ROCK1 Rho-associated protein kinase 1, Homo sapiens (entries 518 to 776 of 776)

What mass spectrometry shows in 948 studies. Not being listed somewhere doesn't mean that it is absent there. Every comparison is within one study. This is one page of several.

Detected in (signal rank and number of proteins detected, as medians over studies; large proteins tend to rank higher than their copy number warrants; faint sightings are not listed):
  MelJuSo cells	#3200 of 6700 (1 study)
  SW480 and SW620 cells	#2400 of 3700 (1 study)
  temporal artery	#2500 of 4200 (1 study)
  LNCaP cells	#3100 of 6100 (6 studies, 1700 to 3300)
  MFM223 and MDA-MB-231 cells	#3300 of 6900 (1 study)
  THP-1 cells (Homo sapiens with Semliki Forest virus)	#2800 of 4900 (1 study)
  SK-N-BE(2) cells	#3400 of 7600 (1 study)
  NIH:OVCAR-3 cells	#2800 of 4900 (1 study)
  A673 cells	#3100 of 5900 (2 studies, 2300 to 3800)
  interventricular septum	#2900 of 5400 (1 study)
  subcutaneous adipose tissue	#2800 of 4800 (2 studies)
  AGS cells	#2900 of 5300 (3 studies, 2500 to 3200)
  blastocyst	#3000 of 5800 (1 study)
  HBEC3-KT cells	#2700 of 4600 (1 study)
  acute myeloid leukemia cells	#2600 of 4300 (1 study)
  H441 cells	#3600 of 7700 (2 studies)
  A2780 cells	#3500 of 7300 (3 studies, 2400 to 3800)
  SaOS-2 cells	#3400 of 7000 (1 study)
  monocyte-derived mature dendritic cells (Homo sapiens with Human alphaherpesvirus 1)	#2500 of 3900 (1 study)
  CaOV3 cells	#2900 of 5000 (1 study)
  left ventricle	#3200 of 6200 (3 studies, 2100 to 3700)
  monocyte-derived mature dendritic cells (Homo sapiens with Human alphaherpesvirus 2)	#2500 of 3800 (1 study)
  cortical organoids	#2900 of 4900 (1 study)
  heart	#2700 of 4200 (3 studies, 1600 to 3000)
  brain	#2900 of 5100 (2 studies, 1800 to 4100)
  hippocampus	#2800 of 4700 (2 studies, 2700 to 3000)
  ovary	#2500 of 3600 (2 studies, 1600 to 3400)
  primary hepatocytes	#3100 of 5400 (2 studies, 2900 to 3200)
  breast tumor	#2900 of 4700 (4 studies, 1700 to 3700)
  PNT1A cells	#3100 of 5300 (1 study)
  medulloblastoma tumor	#3800 of 8300 (1 study)
  limbal epithelial stem cells	#2700 of 4100 (1 study)
  KURAMOCHI cells	#3000 of 5100 (1 study)
  neural progenitor cells	#3600 of 7300 (3 studies, 3100 to 3900)
  OKF6/TERT1 cells	#2800 of 4100 (1 study)
  carotid atherosclerotic plaque	#2900 of 4400 (1 study)
  iPSC-derived cardiomyocyte differentiation culture	#2900 of 4400 (1 study)
  perirhinal cortex	#3000 of 4900 (1 study)
  CA1 region of hippocampus	#3200 of 5300 (1 study)
  QBI-293 cells	#3700 of 7000 (1 study)
  N/TERT-1 keratinocytes	#3700 of 6900 (1 study)
  OE33 cells	#3000 of 4600 (2 studies, 2500 to 3500)
  medulloblastoma	#3900 of 7700 (2 studies, 3800 to 4100)
  T-REx-293 cells	#4200 of 8900 (1 study)
  ovarian carcinoma	#3000 of 4400 (1 study)
  mammary xenograft tumor (Homo sapiens with Mus musculus)	#4100 of 8100 (1 study)
  A1847 cells	#3000 of 4400 (1 study)
  NCI-H2030 cells	#3400 of 5600 (2 studies, 2500 to 4300)
  stem cell-derived islets	#3100 of 4700 (1 study)
  HEK293A cells	#3000 of 4400 (1 study)
  JHOC-5 cells	#3800 of 6900 (2 studies, 3000 to 4500)
  skin tumor	#3700 of 6500 (1 study)
  ES-2 cells	#3200 of 4800 (1 study)
  A549 cells (Homo sapiens with Human adenovirus C serotype 5)	#3400 of 5600 (1 study)
  transplanted colon organoids	#3100 of 4700 (1 study)
  Merkel cell carcinoma xenograft tumor (Homo sapiens with Mus musculus)	#4700 of 11000 (1 study)
  BT40 cells	#3100 of 4600 (1 study)
  exocrine pancreas	#3800 of 6700 (1 study)
  myotubes	#3200 of 4800 (1 study)
  iPSC-derived neurons	#4200 of 8100 (3 studies, 3300 to 5500)
  NT2-D1 cells	#3300 of 5000 (1 study)
  granulosa cells	#3600 of 5700 (1 study)
  D283 Med cells	#4600 of 9600 (1 study)
  H4 cells	#3400 of 5100 (1 study)
  trophectoderm-like cells	#4500 of 8600 (1 study)
  lung adenocarcinoma cells	#4100 of 7100 (2 studies, 3700 to 4500)
  CD4+ CAR-T cells	#3500 of 5100 (1 study)
  liver metastasis	#4100 of 7000 (1 study)
  double-positive cells	#3800 of 5800 (1 study)
  PEO1 cells	#4100 of 6300 (1 study)
  differentiated neural progenitor cells	#4000 of 5900 (1 study)
  iPSC-derived endothelial cells	#4300 of 6700 (1 study)
  2-cell embryo	#4100 of 6100 (1 study)
  germinal vesicle oocytes	#4100 of 6000 (1 study)
  iPSC-derived midbrain dopaminergic neurons	#4400 of 6800 (2 studies)
  colon cancer cells	#4200 of 6100 (1 study)
  iPSC-derived dopaminergic neurons	#5200 of 8800 (1 study)
  IMR-90 cells	#4800 of 7500 (1 study)
  HMC3 cells	#5200 of 8100 (2 studies, 4900 to 5500)
  OV231 cells	#5000 of 7200 (1 study)

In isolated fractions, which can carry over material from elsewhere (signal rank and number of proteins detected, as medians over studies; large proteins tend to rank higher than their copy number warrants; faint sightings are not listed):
  plasma cells, cell surface	#92 of 3500 (1 study)
  Huh7 cells, cytoplasm	#260 of 5700 (1 study)
  fibroblasts, cytosol	#310 of 6100 (1 study)
  fibroblasts, cytosol (Homo sapiens with Murine respirovirus)	#310 of 5900 (1 study)
  fibroblasts, organelles	#430 of 6700 (1 study)
  fibroblasts, organelles (Homo sapiens with Murine respirovirus)	#470 of 6700 (1 study)
  HFFF-TERT fibroblasts, cell surface	#240 of 1200 (1 study)
  neutrophils, cytosol	#270 of 1500 (1 study)
  SiHa cells, cytoplasm	#350 of 2200 (1 study)
  MOLM-14 cells, extracellular vesicles	#450 of 2800 (1 study)
  Expi293F cells, extracellular vesicles	#460 of 2900 (1 study)
  Jurkat cells, extracellular vesicles	#570 of 4100 (2 studies, 210 to 920)
  OVCAR-8 cells, cell surface	#340 of 1300 (1 study)
  aorta, heparin cation exchange peak	#410 of 1900 (1 study)
  foreskin fibroblasts, nucleus	#640 of 4500 (1 study)
  fibroblasts, nucleus	#800 of 6600 (1 study)
  seminal plasma, extracellular vesicles	#500 of 2200 (1 study)
  fibroblasts, nucleus (Homo sapiens with Murine respirovirus)	#900 of 6600 (1 study)
  glioblastoma cells, mitochondria-associated membranes	#960 of 7500 (1 study)
  trophectoderm stem cells, nanovesicles	#510 of 2100 (1 study)
  MCF-7 cells, extracellular vesicles	#520 of 2000 (1 study)
  MDA-MB-231 cells, sheddome supernatant	#530 of 2100 (1 study)
  HBEC34-KT cells, culture medium	#920 of 5000 (1 study)
  trophectoderm stem cells, extracellular vesicles	#660 of 2300 (1 study)
  K562 cells, lysosomal insoluble fraction	#890 of 3600 (1 study)
  engineered vascular tissue, ECM-enriched extract (guanidine)	#1400 of 7800 (1 study)
  PC-3 cells, extracellular vesicles	#1000 of 3600 (1 study)
  engineered vascular tissue, soluble extract	#1600 of 8100 (1 study)
  HEK293T cells, microsomes	#1500 of 6400 (1 study)
  K562 cells, NP-40-soluble fraction	#1400 of 5400 (1 study)
  HEK293F cells, cytoplasm	#1600 of 5700 (1 study)
  A549 cells, late endosomes (Homo sapiens with Influenza A virus)	#2100 of 7200 (1 study)

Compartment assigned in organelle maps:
  cytoplasm	MRC-5 cells, fibroblasts
  cytosol	HFFF2 cells, SGBS adipocytes, SGBS preadipocytes, A549 cells

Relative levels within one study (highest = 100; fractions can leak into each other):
  haematopoietic and lymphoid cancer cell lines 100, pleura cancer cell lines 81, thyroid cancer cells 73, autonomic ganglia cancer cell lines 67, down to bone cancer cell lines 32
  HCC1937 cells 100, MDA-MB-231 cells 95, SUM185PE cells 95, MDA-MB-468 cells 82, down to HCC2157 cells 35
  hepatic stellate cells 100, Kupffer cells 95, liver sinusoidal endothelial cells 93, hepatocytes 24
  foreskin fibroblasts 100, embryoid bodies 60, induced pluripotent stem cells 57
  ME-1 cells 100, RS4;11 cells 85, HL-60 cells 83, MM1 cells 82, down to THP-1 cells 40
  HAL-01 cells 100, TALL-104 cells 81, MHH-CALL-2 cells 67, NALM-16 cells 66, down to MOLT-4 cells 33
  stromal vascular fraction 100, white adipose tissue 75, adipocytes 47
  SNU-387 cells 100, HLE cells 91, HLF cells 80, Huh7 cells 71, down to HepG2 cells 25
  Jurkat cells 100, BLM cells 97, A431 cells 81, MCF7 cells 66, down to NCI-H2030 cells 39
  MIA PaCa-2 cells 100, HPAC cells 92, PANC-1 cells 86, AsPC-1 cells 86, down to Panc 10.05 cells 27
  SNU-387 cells 100, HLE cells 92, HLF cells 81, Huh7 cells 72, down to HepG2 cells 25
  fractions of HEK293T cells: whole 100, microsomes 83, REEP5-positive ER membrane vesicles 51

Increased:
  human 22Rv1 prostate cancer cells vs human RWPE-1 benign prostate epithelial cells | 22Rv1 prostate cancer cells vs benign RWPE-1 cells, both in MEM | 2x (n=3)
  plasma-derived extracellular vesicles from patients with visceral leishmaniasis | 1 month after liposomal amphotericin B treatment vs active disease before treatment | 2.3x (n=3, technical repeats)
  plasma-derived extracellular vesicles from patients with visceral leishmaniasis | 3 months after liposomal amphotericin B treatment vs active disease before treatment | 2.8x (n=3, technical repeats)
  human Calu-3 cells | SARS-CoV-2 infection (24 h) vs mock | 1.4x (n=3)
  human HCT116 colorectal cancer cells | BRG1 knockout after 8 months vs early time point | 1.7x (n=2)
  human HEK293 cells | MRPS31 knockout vs wild type | 2.6x (n=4)
  human induced pluripotent stem cells undergoing hepatogenic differentiation | day 12 of hepatogenic differentiation vs day 0 undifferentiated | 2.1x (n=4)
  human induced pluripotent stem cells undergoing hepatogenic differentiation | day 12 of HC3X differentiation vs day 0 undifferentiated | 2.5x (n=4)
  human induced pluripotent stem cells undergoing hepatogenic differentiation | day 20 of HC3X differentiation vs day 0 undifferentiated | 2.5x (n=4)
  human HFFF-TERT fibroblasts | MG132 (from 2 h after infection) vs no MG132, in vaccinia virus infection at 12 h | 1.4x (n=3)
  human HT-1080 cells | PSTK knockout vs wild type | 2.6x (n=5)
  human HT-1080 cells | PSTK knockout vs wild type, both treated with BSO | 2.5x (n=5)
  small extracellular vesicles from the supernatant of human iPSC-derived astrocytes | TNFα and IL-1β stimulation (14 days) vs unstimulated | 2.7x (n=5)
  human iPSC-derived cardiomyocytes | day 60 vs day 5 of maturation, wild type | 2.2x (n=3)
  human KOLF2.1J iPSCs differentiated into neurons in culture | day 10 of neuronal differentiation vs undifferentiated iPSCs | 1.5x (n=5)
  human iPSC-derived (KOLF2.1J) neurons differentiated for 21 days | H1N1 (MOI 5, 5 days) vs mock infection | 1.6x (n=3)
  human MCF10A cells | TGF-β1 (10 days) vs untreated | 1.4x (n=2)
  human MCF7 breast cancer cells | long-term estrogen-deprived (LTED) vs parental, both serum-starved and unstimulated | 1.7x (n=3)
  human MCF7 breast cancer cells | long-term estrogen-deprived (LTED) cells in their own estrogen-free medium vs parental cells in normal medium | 1.6x (n=3)
  human MCF7 breast cancer cells | long-term estrogen deprivation vs parental regular medium | 1.8x (n=3)
  human MDA-MB-231 breast cancer cells | palbociclib (7 days) vs DMSO, in serum-containing medium | 1.3x (n=2)
  human MDA-MB-231 triple-negative breast cancer cells | radioresistant vs parental (radiosensitive) | 1.7x (n=3)
  human MKL-1 Merkel cell carcinoma cells | TA shRNA knockdown vs wild type (10 days) | 2.3x (n=3)
  monocyte-derived myeloid cells from healthy human blood donors | CAF-induced MDSC vs immature dendritic cells | 1.7x (n=3)
  formalin-fixed paraffin-embedded pancreas tissue from people | pancreatic ductal adenocarcinoma vs normal | 1.6x (n=9)
  human PC3 prostate cancer cells vs human RWPE-1 benign prostate epithelial cells | PC3 prostate cancer cells vs benign RWPE-1 cells, both in MEM | 2.1x (n=3)
  human SH-SY5Y neuroblastoma cells | retinoic acid then retinoic acid plus TPA in 10% FBS for 6 days vs undifferentiated | 2x (n=3)
  full-thickness skin biopsies from leg wounds of healthy older adults | 2 days after wounding vs 1 day after wounding | 1.6x (n=14)
  sonicate fluid from arthroplasty components removed at revision surgery from people | periprosthetic joint infection vs non-infectious arthroplasty failure | 3.1x (n=24)
  human SUM159 breast cancer cells | MZ1-resistant vs parental | 1.6x (n=4)
  human U1 promonocytic cells latently infected with HIV-1 | prostratin vs untreated | 1.3x (n=3)
  human U937 promonocytic cells | prostratin vs untreated | 1.3x (n=3)

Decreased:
  human 22Rv1 prostate cancer cells | PeS-9 (4 µM, 48 h) vs DMSO vehicle | 1.7x (n=3)
  human A375 melanoma cells | CR-1-31-B (10 nM, 36 h) vs DMSO | 1.6x (n=4)
  BRAF-inhibitor-resistant human A375R melanoma cells selected with PLX4032 | CR-1-31-B (10 nM, 36 h) vs DMSO | 1.6x (n=4)
  human acute myeloid leukaemia cells | TGS1 knockdown vs control shRNA | 1.6x (n=3)
  primary B cells isolated from human peripheral blood and cultured | EBV infection (2 days) vs uninfected | 1.7x (n=3)
  primary B cells isolated from human peripheral blood and cultured | EBV infection (4 days) vs uninfected | 1.5x (n=3)
  primary B cells isolated from human peripheral blood and cultured | EBV infection (7 days) vs uninfected | 1.3x (n=3)
  primary B cells isolated from human peripheral blood and cultured | EBV infection (14 days) vs uninfected | 1.3x (n=3)
  primary B cells isolated from human peripheral blood and cultured | EBV infection (28 days) vs uninfected | 1.4x (n=3)
  human bone marrow-derived mesenchymal stromal cells expanded in culture | adipogenic differentiation (14 days) vs undifferentiated | 2.4x (n=5)
  colorectal cancer patient-derived organoid cells expanded in culture | interferon gamma (600 ng/ml, 48 h) vs DMSO vehicle control | 1.4x (n=3)
  10-week cortical organoids differentiated from human induced pluripotent stem cells vs human induced pluripotent stem cells (UCLiOO017-A-1 line) | cortical organoids (IDMA medium) vs undifferentiated iPSCs | 24x (n=3)
  10-week cortical organoids differentiated from human induced pluripotent stem cells vs human induced pluripotent stem cells (UCLiOO017-A-1 line) | cortical organoids (BrainPhys medium) vs undifferentiated iPSCs | 12x (n=3)
  human neocortex-derived neuroepithelial stem cell cultures | 30 days of differentiation vs undifferentiated stem cells | 2.1x (n=3)
  human neocortex-derived neuroepithelial stem cell cultures | 60 days of differentiation vs undifferentiated stem cells | 2x (n=3)
  human neocortex-derived neuroepithelial stem cell cultures | 120 days of differentiation vs undifferentiated stem cells | 2.1x (n=2)
  human H9 embryonic stem cells grown on Matrigel after passage on mouse feeder fibroblasts | DAP5 shRNA knockdown vs non-targeting shRNA | 1.8x (n=4)
  esophageal biopsies from humans | Barrett's esophagus vs normal esophagus | 1.9x (n=5)
  human FreeStyle 293-F (HEK293) suspension cells | AAV5 triple transfection (72 h) vs mock transfection | 1.6x (n=3)
  human HEK293 wild-type cells | hypoxia (1% O2, 1 week) vs normoxia (21% O2) | 1.6x (n=3)
  human HEK293T cells | cysteine-free medium vs complete medium (24 h) | 2x (n=4)
  human HEK293T cells | MLN4924 vs DMSO in cysteine-free medium | 2.6x (n=4)
  human HFF-1 foreskin fibroblasts | HCMV infection (72 h) vs mock, in ZAP knockout cells | 1.6x (n=4)
  human HFFF-TERT fibroblasts | vaccinia virus 12 h vs 18 h mock | 1.3x (n=3)
  human HFFF-TERT fibroblasts | vaccinia virus 18 h vs 18 h mock | 1.4x (n=3)
  proliferative early-passage human IMR90 lung fibroblasts | DMAG-17 (3 days) vs untreated | 2.3x (n=3)
  human hiPSC-derived Ngn2-induced neurons vs human hiPSCs | Ngn2-induced neurons (18 days) vs hiPSCs | 1.6x (n=2)
  human induced pluripotent stem cells 201B7 vs human dermal fibroblasts HDF1388 in culture | iPSC 201B7 vs parental dermal fibroblasts | 2.1x (n=3)
  laser-microdissected inner epidermis (excluding stratum corneum) of human skin biopsies | lesional psoriasis skin vs healthy control skin | 1.5x (n=8)
  human KOLF2.1J iPSCs differentiated into neurons in culture | day 21 of neuronal differentiation vs undifferentiated iPSCs | 2.3x (n=5)
  human KOLF2.1J iPSCs differentiated into neurons in culture | day 28 of neuronal differentiation vs undifferentiated iPSCs | 4.4x (n=5)
  human Ff-I01 iPSCs differentiated into hepatocyte-like cells in 2D culture | day 7 of differentiation vs day 0 iPSCs | 1.5x (n=3)
  human Ff-I01 iPSCs differentiated into hepatocyte-like cells in 2D culture | day 11 of differentiation vs day 0 iPSCs | 1.3x (n=3)
  human Ff-I01 iPSCs differentiated into hepatocyte-like cells in 2D culture | day 13 of differentiation vs day 0 iPSCs | 1.3x (n=3)
  lysosomes isolated by Lyso-IP from human K562 CRISPRi cells (total lysosomal extract) | ATP6V1E1 knockdown vs non-targeting control | 1.7x (n=3)
  human K562 chronic myeloid leukemia cells and their imatinib-resistant derivative ImR | imatinib-resistant ImR vs parental K562, both drug-free | 1.6x (n=4)
  immortalized human KM155C25 skeletal muscle satellite cells | differentiation day 4 (96 h) vs proliferating myoblasts (day -1) | 1.3x (n=3)
  human PaTu-8902 pancreatic cancer cells | 500 nM brequinar (7 days) vs DMSO | 1.4x (n=3)
  human PaTu-8902 pancreatic cancer cells | 5 uM brequinar (7 days) vs DMSO | 1.5x (n=3)
  human PC-3 prostate cancer cells | long-term zinc treatment vs untreated | 2.3x (n=3)
  human SKBR3 cells | 10-fold excess cysteine vs complete medium (24 h) | 2.2x (n=3)
  human SK-N-BE2 neuroblastoma cells expressing Cas9 | MPP8 knockout vs non-targeting control | quantified only in NTC control (n=3)
  in vitro stimulated primary human T cells | chronic vs acute stimulation at day 8 | 1.8x (n=3)
  chromatin fraction of human U2OS cells | H2O2 (60 min) vs untreated | 2x (n=4)

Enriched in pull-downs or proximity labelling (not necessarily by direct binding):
  immunoprecipitates from human chronic lymphocytic leukemia cells vs immunoprecipitates from human B-cell lysates | TCL1A antibody pull-down vs IgG isotype control | quantified only in CLL TCL1A IP (n=3)
  co-immunoprecipitates from transfected human cells | IL-12alpha co-IP vs empty vector, both UV-irradiated | 2.3x (n=3)
  co-immunoprecipitates from transfected human cells | IL-23alpha co-IP vs empty vector, both UV-irradiated | 3.3x (n=3)
  Sid-bait resin pull-downs from human cultured cells | Sid bait pull-down vs resin without bait, untreated cells | 8.4x (n=3)
  Sid-bait resin pull-downs from human cultured cells | Sid bait pull-down vs resin without bait, monensin-treated cells | 8.8x (n=3)
  streptavidin pull-downs of biotinylated proteins from human cells with doxycycline-inducible TurboID fusions | RAF1 catalytic domain-TurboID vs GFP-TurboID, both amino acid starved for 30 min | 2.1x (n=3)
  streptavidin pull-downs from human Flp-In T-REx HEK293 cells expressing BirA* fusion proteins, treated with tetracycline and biotin | EPHB6-BirA*-FLAG pull-down vs YFP-BirA*-FLAG control | 24x (n=3)
  anti-FLAG pull-downs from human HEK293 cells stably expressing FLAG-HA-tagged proteins | KAT6A wild-type pull-down vs GFP alone | quantified only in KAT6A wild-type (n=2)
  anti-HA pull-downs from human HEK293 cells | CPOX-HA pull-down vs mock | 2.3x (n=4)
  pull-downs from the cytoplasmic fraction of DSP-crosslinked human HEK293-F cells | anti-CCT3 IP vs mock IgG IP, cytoplasmic fraction | quantified only in cytoplasm CCT3 (n=4)
  anti-FLAG pull-downs from human HEK293T cells transfected with FLAG-tagged YARS1 vs anti-FLAG pull-downs from human HEK293T cells transfected with FLAG tag only | FLAG-YARS1 pull-down vs FLAG tag alone | 2.3x (n=3)
  streptavidin pull-downs from human HEK293 T-REx cells expressing BirA*-FLAG fusions, induced with tetracycline and treated with biotin | EPHA2-BirA*-FLAG BioID vs YFP-BirA*-FLAG control | 23x (n=3)
  streptavidin pull-downs from human NB4 promyelocytic leukemia cells differentiated with ATRA for 7 days | BirA-KINDLIN3 vs wild type, both with biotin | 4.9x (n=3)
  streptavidin pull-downs from a human pancreatic cell line (KP4, Suit-2 or h6c7) expressing BirA* constructs | BirA*-KRasG12V pull-down vs BirA* alone, cells on plastic dishes | 2.8x (n=3)
  streptavidin pull-downs of biotinylated proteins from human RPE1 cells stably expressing mCherry-p62 | miniTurbo-mCherry-p62 proximity labelling vs mCherry-p62 without miniTurbo | 2.7x (n=4)

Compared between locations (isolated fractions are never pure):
  Homo sapiens | primary adipocytes vs stromal vascular fraction | 1.9x lower (n=7)
  guanidine-HCl extracts of thoracic aortic aneurysm tissue from patients | heparin cation exchange peak vs protein extract | 8x higher (n=4)
  Homo sapiens CD4+ T cells | nucleus vs cytosol, resting cells | 4.2x lower (n=3)
  Homo sapiens CD4+ T cells | membrane/organelle fraction vs cytosol, resting cells | 3.5x lower (n=3)
  Homo sapiens | embryonic stem cells vs foreskin fibroblasts | 2.5x lower (n=3)
  Homo sapiens | fibroblasts vs iPSCs | 1.8x higher (n=3)
  Homo sapiens | foreskin fibroblasts vs H9 embryonic stem cells | 1.5x higher (n=3)
  Homo sapiens | foreskin fibroblasts vs HS980 embryonic stem cells | 1.5x higher (n=3)
  Homo sapiens foreskin fibroblasts | nuclear vs cytoplasmic fraction, mock-infected | 11x higher (n=3)
  Homo sapiens | hepatic stellate cells vs hepatocytes | 4.4x higher (n=3)
  Homo sapiens | HepG2 cells vs PH5CH hepatocytes | 1.8x lower (n=3)
  Homo sapiens | HLE cells vs PH5CH hepatocytes | 2x higher (n=3)
  Homo sapiens iPSC-derived cortical neurons | neurites vs somata, wild-type ZNF804A | 1.8x higher (n=5)
  Homo sapiens | liver sinusoidal endothelial cells vs hepatocytes | 3.9x higher (n=3)
  Homo sapiens | low-density vs normal-density neutrophils, both from G-CSF-treated donors | 2.3x lower (n=6)
  Homo sapiens | stroma vs tumor epithelium | 2x higher (n=15)
  Homo sapiens skeletal muscle | type II vs type I fibers, before training | 1.6x higher (n=12)
  Homo sapiens trophectoderm stem cells | extracellular vesicles vs whole cell lysate | 1.8x higher (n=6)

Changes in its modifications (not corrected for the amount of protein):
  K1307 acetylation (Q13464): human HAP1 cells | HDAC3 knockout with catalytically inactive HDAC3 vs wild type | 1.5x higher (n=3)
  S1098 and/or S1108 phosphorylation (Q13464): differentiated human SGBS adipocytes at day 12 | 2 µM rosiglitazone vs solvent control | 1.9x higher (n=4)
  S1102 phosphorylation (Q13464): washed blood platelets from healthy adult volunteers | CRP-XL (10 µg/ml, 5 min) vs resting | 1.4x lower (n=5)
  S1102 phosphorylation (Q13464): human retinal pigment epithelial cells | okadaic acid vs untreated | 1.3x higher (n=3)
  S1105 phosphorylation (Q13464): human RPE-1 retinal pigment epithelial cells | DYRK1A(WT)-SFB overexpression vs parental | 1.7x higher (n=4)
  S1328 phosphorylation (Q13464): human BL-2 Burkitt lymphoma cells | 30 min anti-IgM stimulation vs unstimulated, both with DMSO solvent | 2.3x lower (n=2)
  S1328 phosphorylation (Q13464): human PANC-1 pancreatic carcinoma cells | vvDD-IL2 vaccinia virus infection vs mock | 1.4x lower (n=4)
  S1333 phosphorylation (Q13464): mononuclear cells from acute myeloid leukemia patient blood, snap-frozen | overnight delay vs direct processing, both snap-frozen | 2.7x higher (n=2)
  S1336 phosphorylation (Q13464): human 59M ovarian cancer cells | CT45 siRNA vs control siRNA, untreated | 2.7x higher (n=4)
  S1336 phosphorylation (Q13464): human BL-2 Burkitt lymphoma cells | 30 min anti-IgM stimulation vs unstimulated, both with DMSO solvent | 1.5x higher (n=2)
  S1336 phosphorylation (Q13464): human cardiac myocytes (HCM) in culture | 10% serum (10 min) vs untreated | 2.9x higher (n=4)
  S1336 phosphorylation (Q13464): human HaCaT cells | 10% serum (10 min) vs untreated | 2.2x higher (n=4)
  S1336 phosphorylation (Q13464): human foreskin fibroblast HFF-1 cells | monkeypox virus infection (24 h) vs mock | quantified only in MPXV 24 h (n=5)
  S1341 phosphorylation (Q13464): human 59M ovarian cancer cells | CT45 siRNA vs control siRNA, carboplatin | 1.5x lower (n=4)
  S1341 phosphorylation (Q13464): human foreskin fibroblast HFF-1 cells | monkeypox virus infection (24 h) vs mock | quantified only in MPXV 24 h (n=5)
  S1341 phosphorylation (Q13464): human Jurkat T cells | activation for 6 h vs unstimulated | 1.9x lower (n=3)
  S1341 phosphorylation (Q13464): human skin-derived mast cells cultured from skin | SCF (30 min) vs untreated | 2.1x lower (n=3)
  S1341 phosphorylation (Q13464): human skin-derived mast cells cultured from foreskin tissue | SCF (30 min) vs untreated | 2.1x lower (n=3)
  S1341 phosphorylation (Q13464): human pluripotent stem cells differentiating into cerebral organoids | 4 days vs 0 min of differentiation | 1.5x higher (n=4)
  S1341 phosphorylation (Q13464): human pluripotent stem cells differentiating into cerebral organoids | 8 days vs 0 min of differentiation | 1.5x higher (n=4)
  S1341 phosphorylation (Q13464): CMAS knockout THP-1 macrophages stimulated with LPS | soluble Siglec-9 glycopolypeptide vs vehicle, both with LPS for 5 min | 2.7x lower (n=3)
  S1341 phosphorylation (Q13464): CMAS knockout THP-1 macrophages stimulated with LPS | lipid-tethered Siglec-9 glycopolypeptide vs vehicle, both with LPS for 5 min | 2.8x lower (n=3)
  S533 phosphorylation (Q13464): human skin-derived mast cells cultured from skin | SCF (30 min) vs untreated | 1.7x higher (n=3)
  S533 phosphorylation (Q13464): human skin-derived mast cells cultured from foreskin tissue | SCF (30 min) vs untreated | 1.7x higher (n=3)